**NNK1, Nitrogen network kinase 1, Saccharomyces cerevisiae**

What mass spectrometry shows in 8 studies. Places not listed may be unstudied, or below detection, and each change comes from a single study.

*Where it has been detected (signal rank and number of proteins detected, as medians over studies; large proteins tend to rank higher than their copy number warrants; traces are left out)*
• cultured cells	no. 2300 of 4300 (2 studies, 2000 to 2600)

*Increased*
• oleate vs glucose as carbon source [whole cells of Saccharomyces cerevisiae strain BY4741]: 4.5× (n=4)

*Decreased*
• 30 min recovery vs YPE growth, wild type [Saccharomyces cerevisiae cells]: 1.6× (n=3)
• 2 h recovery vs YPE growth, wild type [Saccharomyces cerevisiae cells]: 1.9× (n=3)

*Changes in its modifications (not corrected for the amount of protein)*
• S13 phosphorylation (P36003): nitrogen starvation vs exponential growth, wild type [Saccharomyces cerevisiae wild-type cells grown in synthetic dextrose complete medium]: 2.7× higher (n=6)
• S149 phosphorylation (P36003): rapamycin for 1 h vs untreated, in npr1 deletion cells [Saccharomyces cerevisiae cells grown in synthetic dextrose complete medium]: 2.1× lower (n=3)
• S149 phosphorylation (P36003): 8 days of starvation vs exponential growth, both untreated [Saccharomyces cerevisiae cells grown in SD medium]: 4× higher (n=3)
• S149 phosphorylation (P36003): nitrogen starvation vs exponential growth, wild type [Saccharomyces cerevisiae wild-type cells grown in synthetic dextrose complete medium]: 4.2× lower (n=6)
• S149 phosphorylation (P36003): starvation vs exponential growth [Saccharomyces cerevisiae BY4741 cells]: 5× higher (n=2)
• S179 phosphorylation (P36003): rapamycin for 1 h vs untreated, in npr1 deletion cells [Saccharomyces cerevisiae cells grown in synthetic dextrose complete medium]: 3.2× lower (n=3)
• S179 phosphorylation (P36003): nitrogen starvation vs exponential growth, wild type [Saccharomyces cerevisiae wild-type cells grown in synthetic dextrose complete medium]: 3.1× lower (n=6)
• S193 phosphorylation (P36003): nitrogen starvation vs exponential growth, wild type [Saccharomyces cerevisiae wild-type cells grown in synthetic dextrose complete medium]: 1.8× higher (n=6)
• S193 phosphorylation (P36003): starvation vs exponential growth [Saccharomyces cerevisiae BY4741 cells]: 6.2× higher (n=2)
• S203 phosphorylation (P36003): rapamycin for 1 h vs untreated, in npr1 deletion cells [Saccharomyces cerevisiae cells grown in synthetic dextrose complete medium]: 3× higher (n=3)
• S243 phosphorylation (P36003): nitrogen starvation vs exponential growth, wild type [Saccharomyces cerevisiae wild-type cells grown in synthetic dextrose complete medium]: 2.1× higher (n=6)
• S29 phosphorylation (P36003): nitrogen starvation vs exponential growth, wild type [Saccharomyces cerevisiae wild-type cells grown in synthetic dextrose complete medium]: 5.6× higher (n=6)
• S344 phosphorylation (P36003): nitrogen starvation vs exponential growth, wild type [Saccharomyces cerevisiae wild-type cells grown in synthetic dextrose complete medium]: 4.5× lower (n=6)
• S405 phosphorylation (P36003): starvation vs exponential growth [Saccharomyces cerevisiae BY4741 cells]: 14× higher (n=2)
• S426 phosphorylation (P36003): rapamycin for 1 h vs untreated, in npr1 deletion cells [Saccharomyces cerevisiae cells grown in synthetic dextrose complete medium]: 5.8× lower (n=3)
• S426 phosphorylation (P36003): nitrogen starvation vs exponential growth, wild type [Saccharomyces cerevisiae wild-type cells grown in synthetic dextrose complete medium]: 6× lower (n=6)
• S636 phosphorylation (P36003): 8 days of starvation vs exponential growth, both untreated [Saccharomyces cerevisiae cells grown in SD medium]: 4.9× lower (n=3)
• S636 phosphorylation (P36003): starvation vs exponential growth [Saccharomyces cerevisiae BY4741 cells]: 5.3× higher (n=2)
• S65 phosphorylation (P36003): 8 days of starvation vs exponential growth, both untreated [Saccharomyces cerevisiae cells grown in SD medium]: 5.9× higher (n=3)
• S65 phosphorylation (P36003): nitrogen starvation vs exponential growth, wild type [Saccharomyces cerevisiae wild-type cells grown in synthetic dextrose complete medium]: 3.5× lower (n=6)
• S65 phosphorylation (P36003): starvation vs exponential growth [Saccharomyces cerevisiae BY4741 cells]: 8.6× higher (n=2)
• S686 phosphorylation (P36003): rapamycin for 1 h vs untreated, in npr1 deletion cells [Saccharomyces cerevisiae cells grown in synthetic dextrose complete medium]: 4.4× lower (n=3)
• S686 phosphorylation (P36003): nitrogen starvation vs exponential growth, wild type [Saccharomyces cerevisiae wild-type cells grown in synthetic dextrose complete medium]: 7× lower (n=6)
• S687 phosphorylation (P36003): nitrogen starvation vs exponential growth, wild type [Saccharomyces cerevisiae wild-type cells grown in synthetic dextrose complete medium]: 4.7× lower (n=6)
• S689 phosphorylation (P36003): rapamycin for 1 h vs untreated, in npr1 deletion cells [Saccharomyces cerevisiae cells grown in synthetic dextrose complete medium]: 4.2× lower (n=3)
• S689 phosphorylation (P36003): nitrogen starvation vs exponential growth, wild type [Saccharomyces cerevisiae wild-type cells grown in synthetic dextrose complete medium]: 4.8× lower (n=6)
• S710 phosphorylation (P36003): rapamycin for 1 h vs untreated, in npr1 deletion cells [Saccharomyces cerevisiae cells grown in synthetic dextrose complete medium]: 10× lower (n=3)
• T161 phosphorylation (P36003): rapamycin for 1 h vs untreated, in npr1 deletion cells [Saccharomyces cerevisiae cells grown in synthetic dextrose complete medium]: 15× lower (n=3)
• T161 phosphorylation (P36003): nitrogen starvation vs exponential growth, wild type [Saccharomyces cerevisiae wild-type cells grown in synthetic dextrose complete medium]: 24× lower (n=6)
• T161 phosphorylation (P36003): starvation vs exponential growth [Saccharomyces cerevisiae BY4741 cells]: 2.1× higher (n=2)
• T647 phosphorylation (P36003): rapamycin for 1 h vs untreated, in npr1 deletion cells [Saccharomyces cerevisiae cells grown in synthetic dextrose complete medium]: 2.7× lower (n=3)
• T68 phosphorylation (P36003): 8 days of starvation vs exponential growth, both untreated [Saccharomyces cerevisiae cells grown in SD medium]: 3.7× higher (n=3)